## ZMO0543, Aconitate hydratase A, Zymomonas mobilis

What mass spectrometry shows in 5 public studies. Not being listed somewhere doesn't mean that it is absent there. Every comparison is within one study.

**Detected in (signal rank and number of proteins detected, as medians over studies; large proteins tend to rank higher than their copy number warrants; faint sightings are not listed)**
cultured cells [#110 of 1500 (5 studies, 81 to 210)]

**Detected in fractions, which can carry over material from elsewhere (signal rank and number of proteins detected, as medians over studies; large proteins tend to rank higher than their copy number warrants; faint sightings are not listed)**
cultured cells, culture medium [#290 of 1200 (1 study)]

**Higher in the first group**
Zymomonas mobilis ZM4 cells grown in minimal medium with glucose vs Zymomonas mobilis ZM4 cells grown in rich medium with glucose; minimal vs rich medium, anaerobic, growth phase: 2.3× (n=3)
Zymomonas mobilis ZM4 cells grown in minimal medium with glucose vs Zymomonas mobilis ZM4 cells grown in rich medium with glucose; minimal vs rich medium, anaerobic, stationary phase: 2.8× (n=3)
Zymomonas mobilis ZM4 cultures grown anaerobically; 100% hydrolysate vs minimal medium: 1.5× (n=3)

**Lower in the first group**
extracellular fraction (culture supernatant) of Zymomonas mobilis ZM4 expressing Caulobacter crescentus glycosyl hydrolase GH3; cellobiose-adapted growth vs glucose growth: 1.7× (n=3)
Zymomonas mobilis ZM4 cells grown in rich medium with glucose; aerobic vs anaerobic growth, rich medium, stationary phase: 1.5× (n=3)